**DTYMK, Thymidylate kinase, Homo sapiens [P23919] (entries 1 to 296 of 890)**

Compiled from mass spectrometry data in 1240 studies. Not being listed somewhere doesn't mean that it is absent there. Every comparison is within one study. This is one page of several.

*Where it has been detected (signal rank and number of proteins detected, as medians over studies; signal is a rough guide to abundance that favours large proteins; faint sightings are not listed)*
* A375R cells | #200 of 5600 (1 study)
* PNT1A cells | #260 of 5300 (1 study)
* IMR-32 cells | #200 of 3200 (1 study)
* SK-HEP-1 cells | #260 of 3600 (1 study)
* telencephalic organoids | #360 of 5900 (1 study)
* BLM cells | #410 of 7700 (1 study)
* CHME3 cells | #290 of 3800 (1 study)
* 1321N1 cells | #520 of 11000 (1 study)
* SK-MEL-147 cells | #490 of 8000 (1 study)
* H1299 cells | #500 of 7300 (3 studies, 360 to 740)
* prostate tumor orthograft (Homo sapiens with Mus musculus) | #350 of 3000 (1 study)
* WM239A cells | #560 of 7200 (1 study)
* MM6 cells | #530 of 5900 (1 study)
* neural progenitor cells | #610 of 7300 (3 studies, 540 to 1400)
* OECM-1 cells | #590 of 6700 (1 study)
* vertebra bone marrow | #530 of 5400 (1 study)
* SKM-1 cells | #560 of 6000 (1 study)
* KM12C cells | #600 of 6800 (1 study)
* leukemic stem/progenitor cells | #650 of 7800 (1 study)
* MFM223 and MDA-MB-231 cells | #620 of 6900 (1 study)
* A549 cells (Homo sapiens with Influenza A virus) | #630 of 7100 (4 studies, 580 to 680)
* GSC456 glioblastoma stem cells | #630 of 7000 (1 study)
* ML-2 cells | #580 of 5800 (1 study)
* LNCaP AI cells | #620 of 6700 (1 study)
* HEL92.1.7 cells | #580 of 5800 (1 study)
* SD-1 cells | #580 of 5700 (1 study)
* DKFZ-BT40 cells | #580 of 5600 (1 study)
* SK-MEL-28 cells | #650 of 7000 (2 studies, 530 to 770)
* NCI-H23 cells | #570 of 5400 (2 studies, 410 to 730)
* iPSC-derived astrocytes (Homo sapiens with JC polyomavirus) | #680 of 7600 (1 study)
* lung adenocarcinoma cells | #580 of 5600 (3 studies, 540 to 1300)
* MD55A3 cells | #690 of 7700 (1 study)
* mobilized peripheral blood CD34+ cells | #720 of 8300 (1 study)
* MAST109 cells | #740 of 8700 (1 study)
* IMR-90 cells | #690 of 7500 (1 study)
* LS180 cells | #850 of 11000 (1 study)
* CD8+ CAR-T cells | #660 of 6400 (1 study)
* cultured adipocytes | #640 of 6000 (1 study)
* reticulocytes | #280 of 1200 (1 study)
* SNU-423 cells | #680 of 6600 (1 study)
* hESC-derived organoids | #710 of 7200 (1 study)
* double-positive cells | #640 of 5800 (1 study)
* HLE-B3 cells | #580 of 4600 (1 study)
* T24 cells | #570 of 4400 (4 studies, 470 to 1000)
* SNU-C5 cells (Homo sapiens with Escherichia coli) | #830 of 9100 (1 study)
* 293T cells (Homo sapiens with Severe acute respiratory syndrome coronavirus 2) | #760 of 7600 (1 study)
* SaOS-2 cells | #650 of 5400 (2 studies, 550 to 750)
* EOL-1 cells | #690 of 5900 (1 study)
* THP-1 cells (Homo sapiens with Semliki Forest virus) | #630 of 4900 (1 study)
* A549-ACE2 cells | #680 of 5700 (3 studies, 660 to 970)
* olfactory neuroepithelial cells | #490 of 2900 (1 study)
* MOLT-4 cells | #680 of 5600 (2 studies, 610 to 750)
* triple-negative breast cancer cells | #440 of 2300 (1 study)
* 143B cells | #620 of 4500 (1 study)
* A549-ACE2 cells (Homo sapiens with Severe acute respiratory syndrome coronavirus 2) | #700 of 5700 (3 studies, 640 to 960)
* DKFZ-BT66 cells | #700 of 5700 (1 study)
* SIG-M5 cells | #710 of 5800 (1 study)
* iPSC-derived myoblasts | #700 of 5700 (1 study)
* HT-29 cells | #790 of 7100 (6 studies, 630 to 1900)
* Mast97 cells | #870 of 8700 (1 study)
* PC-3 cells | #710 of 5800 (10 studies, middle half 540 to 920)
* AC16 cells (Homo sapiens with Severe acute respiratory syndrome coronavirus 2) | #620 of 4400 (1 study)
* A549-ACE2 cells (Homo sapiens with Severe acute respiratory syndrome-related coronavirus) | #710 of 5700 (1 study)
* bone marrow | #590 of 3800 (2 studies, 230 to 940)
* neuroepithelial stem cells | #540 of 3200 (1 study)
* HMEC-1 cells | #550 of 3300 (1 study)
* Hep3B2.1-7 cells | #780 of 6600 (1 study)
* RS4;11 cells | #730 of 5800 (1 study)
* HEK293T cells (Homo sapiens with Severe acute respiratory syndrome coronavirus 2) | #700 of 5200 (1 study)
* SNU-C5 cells | #860 of 8000 (1 study)
* melanoma | #830 of 7300 (3 studies, 800 to 1600)
* AC16 cells | #780 of 6500 (2 studies, 760 to 800)
* A549 cells | #760 of 6200 (31 studies, middle half 540 to 1100)
* SF188 cells | #510 of 2800 (1 study)
* LGG275 astrocytoma cells | #720 of 5300 (1 study)
* glioblastoma cells | #790 of 6400 (5 studies, 630 to 1100)
* MV4-11 cells | #810 of 6700 (5 studies, 720 to 880)
* Panc-1 cells | #740 of 5600 (8 studies, middle half 680 to 1100)
* SK-OV-3 cells | #580 of 3400 (6 studies, 370 to 1400)
* Mono-Mac-6 cells | #770 of 6000 (1 study)
* BT-20 cells | #770 of 6000 (2 studies, 490 to 1100)
* neuroblastoma cells | #620 of 3800 (1 study)
* A549-hACE2 cells (Homo sapiens with Severe acute respiratory syndrome coronavirus 2) | #820 of 6700 (1 study)
* A549-hACE2 cells | #820 of 6700 (1 study)
* VCaP cells | #790 of 6300 (2 studies, 760 to 820)
* KCNR cells | #940 of 8700 (1 study)
* pericytes (Homo sapiens with Human immunodeficiency virus 1 with Severe acute respiratory syndrome coronavirus 2) | #810 of 6500 (1 study)
* ES-2 cells | #700 of 4800 (1 study)
* KURAMOCHI cells | #720 of 5100 (1 study)
* MDA-MB-231-LM2 cells | #760 of 5600 (1 study)
* A2780 cells | #790 of 6100 (4 studies, 650 to 930)
* medulloblastoma tumor | #930 of 8300 (1 study)
* KM12SM cells | #840 of 6700 (1 study)
* pericytes (Homo sapiens with Severe acute respiratory syndrome coronavirus 2) | #830 of 6500 (1 study)
* OCI-AML2 cells | #810 of 6100 (1 study)
* CD4+ CAR-T cells | #740 of 5100 (1 study)
* pelvis bone marrow | #770 of 5500 (1 study)
* blood | #610 of 3400 (1 study)
* brain microvascular endothelial cells | #730 of 4900 (5 studies, 600 to 1100)
* PL-21 cells | #800 of 5700 (1 study)
* SK-MEL-2 cells | #850 of 6600 (1 study)
* LX-2 cells | #900 of 7300 (2 studies, 490 to 1300)
* SEM cells | #960 of 8100 (1 study)
* U251 cells | #780 of 5400 (3 studies, 600 to 990)
* PLB-985 cells | #820 of 5900 (1 study)
* HUVEC | #840 of 6300 (6 studies, 540 to 2100)
* Flp-In T-REx 293 cells | #970 of 8300 (1 study)
* pelvis | #790 of 5400 (1 study)
* EBC-1 cells | #760 of 5000 (2 studies, 730 to 780)
* SK-N-BE(2)-C cells | #740 of 4700 (1 study)
* occipital artery | #700 of 4200 (1 study)
* Huh7 cells (Homo sapiens with SARS coronavirus) | #860 of 6500 (1 study)
* Huh7 cells (Homo sapiens with MERS coronavirus) | #890 of 6900 (1 study)
* bile | #490 of 2000 (2 studies, 300 to 670)
* THP-1 macrophages (Homo sapiens with Vaccinia virus) | #920 of 7200 (1 study)
* C3A cells | #640 of 3400 (1 study)
* BE(2)-C cells | #800 of 5400 (2 studies, 670 to 940)
* LPS141 cells | #890 of 6600 (1 study)
* luminal progenitor cells | #840 of 5800 (1 study)
* lymphoma cell lines | #1000 of 9100 (1 study)
* KG-1a cells | #850 of 6000 (1 study)
* neurons | #840 of 5800 (1 study)
* EA.hy926 cells | #980 of 7900 (2 studies, 860 to 1100)
* SCaBER cells | #810 of 5400 (1 study)
* BEAS-2B cells | #800 of 5100 (2 studies, 320 to 1300)
* RD cells | #990 of 7700 (2 studies, 840 to 1100)
* OV81.2 cells | #950 of 7200 (1 study)
* dermal microvascular endothelial cells | #930 of 6700 (2 studies, 590 to 1300)
* NB1 cells | #1000 of 8300 (2 studies, 770 to 1300)
* H1792 cells | #620 of 2900 (1 study)
* U-87 MG cells | #830 of 5200 (4 studies, 480 to 960)
* SET-2 cells | #890 of 5900 (1 study)
* skin tumor | #930 of 6500 (1 study)
* hTERT RPE-1 cells | #980 of 7100 (3 studies, 460 to 1300)
* JeKo-1 cells | #860 of 5500 (1 study)
* pancreatic cancer cells | #920 of 6300 (3 studies, 840 to 1000)
* Calu-3 cells | #1000 of 7400 (2 studies, 960 to 1100)
* stem cell-derived islets | #800 of 4700 (1 study)
* KG-1 cells | #910 of 6000 (1 study)
* HPNE cells | #820 of 4900 (1 study)
* patient-derived glioblastoma cells | #750 of 4100 (1 study)
* gingival fibroblasts (Homo sapiens with Human alphaherpesvirus 1) | #840 of 5200 (1 study)
* A549 cells (Homo sapiens with Influenza B virus) | #860 of 5300 (1 study)
* H441 cells | #1000 of 7600 (3 studies, 760 to 1400)
* A549 cells (Homo sapiens with Simian adenovirus Y25 with Severe acute respiratory syndrome coronavirus 2) | #950 of 6400 (1 study)
* HMC3 cells | #1100 of 8100 (2 studies, 450 to 1700)
* RPE1 cells | #730 of 3800 (4 studies, 520 to 840)
* bone marrow leukemic blasts | #550 of 2200 (1 study)
* cancer cell lines | #1000 of 6900 (2 studies, 840 to 1100)
* 293T cells | #880 of 5400 (2 studies, 780 to 970)
* Huh7 cells | #1000 of 7000 (12 studies, middle half 870 to 1300)
* Huh-7 Lunet cells | #620 of 2700 (1 study)
* RCC4 cells | #960 of 6300 (1 study)
* SK-N-BE(2) cells | #970 of 6600 (2 studies, 820 to 1100)
* low-grade serous ovarian carcinoma cell lines | #890 of 5500 (1 study)
* brain endothelial cells | #1100 of 8500 (1 study)
* BeWo b30 cells | #770 of 4000 (1 study)
* activated CD4+ T cells | #710 of 3400 (1 study)
* adrenal gland | #1000 of 6900 (2 studies, 990 to 1000)
* HEL cells | #900 of 5500 (1 study)
* NIH:OVCAR-3 cells | #860 of 4900 (1 study)
* Merkel cell carcinoma xenograft tumor (Homo sapiens with Mus musculus) | #1300 of 11000 (1 study)
* BJ-5ta cells | #980 of 6400 (1 study)
* RD cells (Homo sapiens with Enterovirus A71) | #620 of 2600 (1 study)
* ventricular zone | #630 of 2600 (1 study)
* KGN cells | #790 of 4100 (3 studies, 520 to 1100)
* Ramos cells | #920 of 5500 (4 studies, 830 to 1200)
* kidney tubular epithelial cells | #1200 of 9200 (1 study)
* Caki-2 cells | #710 of 3300 (1 study)
* vertebra | #940 of 5700 (1 study)
* THP-1 cells | #830 of 4400 (19 studies, middle half 730 to 1100)
* NCI-H1650 cells | #720 of 3300 (1 study)
* MCF7 and T47D cells | #1100 of 7400 (1 study)
* HepG2 cells | #960 of 5800 (21 studies, middle half 710 to 1300)
* HK-2 cells (Homo sapiens with Severe acute respiratory syndrome coronavirus 2) | #820 of 4300 (1 study)
* SNU-387 cells | #1000 of 6300 (2 studies, 620 to 1400)
* cultured cancer cells | #1200 of 8300 (1 study)
* medulloblastoma | #1100 of 7700 (2 studies, 900 to 1300)
* Huh1 cells | #970 of 5900 (2 studies, 770 to 1200)
* differentiated neural progenitor cells | #980 of 5900 (1 study)
* Ewing sarcoma cells | #1100 of 7300 (1 study)
* neural stem cells | #1200 of 8400 (2 studies, 830 to 1500)
* A-498 cells | #930 of 5300 (2 studies, 910 to 960)
* kidney tubules | #900 of 5000 (1 study)
* Huh7 cells (Homo sapiens with Severe acute respiratory syndrome coronavirus 2) | #990 of 5900 (2 studies, 860 to 1100)
* OPM-2 cells | #1200 of 8100 (1 study)
* SCC61 cells | #740 of 3300 (1 study)
* KMS-34 cells | #880 of 4700 (1 study)
* LS1034 cells | #1100 of 7900 (1 study)
* SW620 cells | #1000 of 6500 (5 studies, 880 to 1200)
* 22Rv1 cells | #920 of 5100 (9 studies, middle half 750 to 1300)
* MIA PaCa-2 cells | #930 of 5200 (12 studies, middle half 720 to 1100)
* HT-1080 cells | #920 of 5000 (5 studies, 550 to 930)
* HL-60 cells | #950 of 5400 (5 studies, 580 to 3600)
* mammary xenograft tumor (Homo sapiens with Mus musculus) | #1200 of 8100 (1 study)
* iPSC-derived podocytes | #760 of 3400 (1 study)
* ACH-3P cells | #660 of 2600 (1 study)
* MDA-MB-231 cells | #860 of 4300 (38 studies, middle half 720 to 1100)
* imBMEP-A cells | #780 of 3500 (1 study)
* SW480 cells | #1100 of 6700 (8 studies, middle half 760 to 1200)
* MKL-1 cells (Homo sapiens with Merkel cell polyomavirus) | #820 of 3900 (1 study)
* PL45 cells | #660 of 2500 (1 study)
* cancer-associated fibroblasts | #1100 of 6700 (2 studies)
* tumor pericytes | #990 of 5600 (1 study)
* HPAC cells | #650 of 2400 (3 studies, 570 to 1300)
* JHOC-5 cells | #1100 of 6900 (2 studies, 860 to 1300)
* N/TERT keratinocytes | #910 of 4700 (1 study)
* Calu-3 cells (Homo sapiens with Severe acute respiratory syndrome coronavirus 2) | #1100 of 7400 (4 studies, 820 to 1600)
* A549 cells (Homo sapiens with Severe acute respiratory syndrome coronavirus 2) | #850 of 4100 (4 studies, 780 to 1300)
* ACHN cells | #780 of 3400 (1 study)
* AGS cells | #970 of 5300 (3 studies, 920 to 1400)
* NCI-H1975 cells | #990 of 5500 (2 studies, 880 to 1100)
* OCI cells | #720 of 2900 (1 study)
* COR-L24 cells | #1200 of 8500 (1 study)
* LN-18 cells | #640 of 2300 (1 study)
* MEG-01 cells | #1100 of 7300 (2 studies, 1000 to 1300)
* bladder cancer cell lines | #940 of 4900 (1 study)
* Ishikawa cells | #990 of 5400 (2 studies, 820 to 1100)
* Jurkat cells | #1000 of 5900 (18 studies, middle half 870 to 1500)
* aortic smooth muscle cells | #980 of 5300 (1 study)
* AML cells | #1000 of 5800 (4 studies, 710 to 1300)
* T-ALL cells | #1200 of 7500 (1 study)
* CaOV3 cells | #960 of 5000 (1 study)
* AsPC-1 cells | #860 of 4000 (3 studies, 800 to 1400)
* OCI-Ly1 cells | #1200 of 7900 (1 study)
* pericytes | #1100 of 6500 (1 study)
* MM.1S cells | #1000 of 5600 (8 studies, middle half 760 to 1400)
* rectal cancer | #870 of 4000 (1 study)
* Ewing sarcoma xenograft tumors (Homo sapiens with Mus musculus) | #1000 of 5600 (1 study)
* LUHMES cells | #950 of 4700 (2 studies, 840 to 1100)
* PEO1 cells | #1100 of 6300 (1 study)
* red blood cells | #400 of 840 (3 studies, 330 to 460)
* GP2d cells | #1100 of 6200 (1 study)
* intestinal organoid monolayers (Homo sapiens with microbial community) | #1100 of 6300 (1 study)
* H4 neuroglioma cells | #820 of 3500 (1 study)
* HUVEC-CS cells | #1100 of 5900 (1 study)
* HFFF-TERT fibroblasts | #1200 of 6900 (2 studies, 740 to 1600)
* teratoma | #820 of 3400 (1 study)
* keratinocytes | #890 of 4100 (6 studies, 360 to 1900)
* skull bone marrow | #920 of 4300 (1 study)
* hematopoietic stem cells | #820 of 3500 (1 study)
* HFFF-TERT fibroblasts (Homo sapiens with Vaccinia virus) | #1200 of 6900 (2 studies, 760 to 1600)
* SUM159PT cells | #1000 of 5600 (5 studies, 800 to 1600)
* adipose tissue mast cells | #760 of 3000 (1 study)
* SH-SY5Y cells | #1200 of 7100 (15 studies, middle half 850 to 1400)
* SKOV3-IP1 cells | #1100 of 6300 (1 study)
* umbilical vein endothelial cells | #1000 of 5400 (5 studies, 750 to 1500)
* induced regulatory T cells | #830 of 3500 (1 study)
* colon goblet cells | #1200 of 6800 (1 study)
* OCI-AML5 cells | #1100 of 5900 (1 study)
* CD4+ T cells | #1200 of 7700 (3 studies, 1100 to 2400)
* kidney endothelial cells | #1300 of 8500 (1 study)
* OE19 cells | #810 of 3200 (1 study)
* MCF10A cells | #960 of 4500 (10 studies, middle half 890 to 1200)
* HSMM-C3 cells | #910 of 4100 (1 study)
* dental pulp stem cells | #940 of 4400 (1 study)
* SW1463 cells | #1300 of 8600 (1 study)
* HEK293T cells | #1000 of 5400 (44 studies, middle half 810 to 1200)
* intrahepatic cholangiocarcinoma cell lines | #740 of 2700 (1 study)
* SK-N-SH cells (Homo sapiens with Japanese encephalitis virus) | #810 of 3200 (1 study)
* bone marrow reticulocytes | #600 of 1700 (1 study)
* Burkitt lymphoma tumor | #1000 of 4900 (1 study)
* SK-N-BE(2) cells (Homo sapiens with Human alphaherpesvirus 3) | #1100 of 5600 (1 study)
* IGROV1 cells | #1000 of 5200 (1 study)
* A549 cells (Homo sapiens with Human adenovirus C serotype 5) | #1100 of 5600 (1 study)
* acute myeloid leukemia cells | #940 of 4300 (1 study)
* BT-549 cells | #1100 of 5900 (4 studies, 1000 to 1300)
* UT-7 cells | #1100 of 5900 (1 study)
* lung endothelial cells | #1300 of 8500 (1 study)
* dermal lymphatic endothelial cells | #980 of 4600 (1 study)
* PANC-1 and stellate cell co-culture | #680 of 2200 (1 study)
* urothelial tumor cells | #880 of 3700 (1 study)
* iPSC-derived dopaminergic neurons | #1400 of 8800 (1 study)
* colon organoids | #840 of 3300 (3 studies, 810 to 1600)
* SQ20B cells | #830 of 3200 (1 study)
* UMRC-2 cells | #710 of 2400 (1 study)
* pancreatic stellate cells | #950 of 4200 (1 study)
* pancreatic stroma | #1100 of 5300 (1 study)
* K029A cells | #1200 of 6600 (1 study)
* HFFF-TERT fibroblasts (Homo sapiens with human cytomegalovirus) | #1100 of 5800 (1 study)
* patient-derived tumoroids | #1200 of 6600 (1 study)
* astrocytes (Homo sapiens with Human immunodeficiency virus 1 with Severe acute respiratory syndrome coronavirus 2) | #1100 of 5600 (1 study)
* Capan-2 cells | #720 of 2400 (3 studies, 550 to 810)
* urothelial tumoroids | #910 of 3800 (1 study)
* pancreatic duct-like organoids | #1100 of 5200 (2 studies, 960 to 1200)
* trophectoderm stem cells | #810 of 3000 (1 study)
* DU145 cells | #1200 of 6200 (2 studies, 1100 to 1300)
* HPAF-II cells | #920 of 3800 (2 studies, 860 to 970)
* SK-N-SH cells (Homo sapiens with Severe acute respiratory syndrome coronavirus 2) | #1000 of 4600 (1 study)
* MDA-MB-415 cells | #940 of 4000 (1 study)
* C1R cells | #700 of 2200 (1 study)
* placenta barrier model | #1200 of 7000 (1 study)
* HEK293 cells | #1100 of 5500 (51 studies, middle half 900 to 1400)
* KM12L4a cells | #1100 of 5600 (1 study)
* Hs 766T cells | #730 of 2400 (2 studies, 610 to 860)
* microglia | #1300 of 7200 (1 study)